Title: Ras-related protein Rab-8A (Rab8a) in Rattus norvegicus

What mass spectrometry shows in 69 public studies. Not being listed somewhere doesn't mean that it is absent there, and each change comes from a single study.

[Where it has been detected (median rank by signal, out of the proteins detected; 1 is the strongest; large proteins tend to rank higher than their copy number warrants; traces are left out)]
medial prefrontal cortex | no. 350 of 4500 (1 study)
biotube graft | no. 320 of 1600 (1 study)
glomerulus | no. 680 of 6200 (1 study)
kidney tubules | no. 750 of 5900 (1 study)
spleen | no. 500 of 2600 (1 study)
spinal cord | no. 730 of 4900 (3 studies, 200 to 1500)
NR8383 cells | no. 1000 of 6000 (1 study)
urine | no. 570 of 1900 (1 study)
R28 cells | no. 920 of 4200 (1 study)
oligodendrocyte precursor cells | no. 840 of 3400 (1 study)
blood | no. 530 of 1400 (1 study)
cultured neuronal cells | no. 1500 of 6300 (1 study)
kidney | no. 1200 of 4000 (6 studies, 520 to 2800)
nucleus accumbens | no. 1500 of 5900 (2 studies, 120 to 2900)
lung | no. 1500 of 5100 (3 studies, 510 to 3700)
frontal cortex | no. 1700 of 6700 (1 study)
spermatids | no. 1400 of 4200 (1 study)
brain | no. 1300 of 3500 (5 studies, 190 to 1500)
INS-1E cells | no. 2300 of 10000 (1 study)
thymus | no. 1400 of 3800 (1 study)
cerebral cortex | no. 1500 of 3900 (1 study)
cochlea | no. 1100 of 2000 (1 study)
spermatocytes | no. 1700 of 4300 (1 study)
prostate | no. 1600 of 3900 (1 study)
testis | no. 1400 of 2900 (3 studies, 810 to 1900)
liver | no. 1600 of 3400 (11 studies, middle half 1300 to 2000)
PC12 cells | no. 1500 of 2700 (2 studies, 500 to 2500)
INS-1 cells | no. 2000 of 5000 (1 study)
cardiomyocyte-neuron co-culture | no. 1400 of 2500 (1 study)
left ventricle | no. 2200 of 5400 (1 study)
cardiomyocytes | no. 2000 of 4000 (3 studies, 910 to 2000)
RCS cells | no. 1800 of 3400 (1 study)
atrial cardiomyocytes | no. 2100 of 4400 (1 study)
cardiac fibroblasts | no. 1700 of 2800 (1 study)
left atrium | no. 2400 of 5600 (1 study)
right atrium | no. 2400 of 5700 (1 study)
hippocampus | no. 2300 of 4800 (7 studies, 190 to 3700)
lateral septum | no. 2100 of 3800 (1 study)
neocortex | no. 2000 of 3300 (1 study)
right ventricle | no. 2500 of 5300 (1 study)
bone marrow mesenchymal stromal cells | no. 3200 of 7300 (1 study)
skeletal muscle | no. 2200 of 3400 (1 study)
astrocytes | no. 2300 of 3700 (1 study)
heart | no. 2500 of 4400 (7 studies, 900 to 3600)
cortical neurons | no. 2700 of 4700 (1 study)
medial amygdala | no. 2800 of 4500 (1 study)
Sertoli cells | no. 2800 of 4400 (1 study)
submandibular gland | no. 2900 of 4700 (1 study)
trigeminal ganglion | no. 3300 of 4800 (1 study)
neurointermediate lobe of pituitary | no. 4600 of 7400 (2 studies, 4000 to 5200)

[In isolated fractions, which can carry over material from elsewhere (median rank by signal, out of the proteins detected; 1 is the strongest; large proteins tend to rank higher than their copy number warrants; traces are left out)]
brain, synaptic vesicles | no. 190 of 2300 (2 studies, 21 to 360)
PC12 cells, culture medium | no. 400 of 1900 (1 study)
INS-1E cells, membranes | no. 1300 of 9300 (1 study)
frontal cortex, synaptosomes | no. 1200 of 6700 (1 study)
liver, microsomes | no. 1300 of 5400 (1 study)
INS-1E cells, nucleus | no. 2600 of 9300 (1 study)

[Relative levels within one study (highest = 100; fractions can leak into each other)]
kidney 100, lung 87, testis 61, skeletal muscle 42
fractions of INS-1E cells: membranes 100, whole 53, nucleus 45, cytoplasm 24

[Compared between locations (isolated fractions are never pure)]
Rattus norvegicus brain; synaptic vesicle fraction vs synaptosome fraction: 7.3× higher (n=3)
femoral bone tissue of rats; defect callus with scaffold vs contralateral bone, diabetic rats, 21 days: 1.9× lower (n=4)
Rattus norvegicus INS-1E cells; cytoplasm vs total lysate: 3.3× lower (n=3)
Rattus norvegicus INS-1E cells; membrane fraction vs total lysate: 1.5× higher (n=3)
Rattus norvegicus; leg muscle vs kidney: 2.2× lower (n=4)
Rattus norvegicus; testis vs kidney: 1.6× lower (n=4)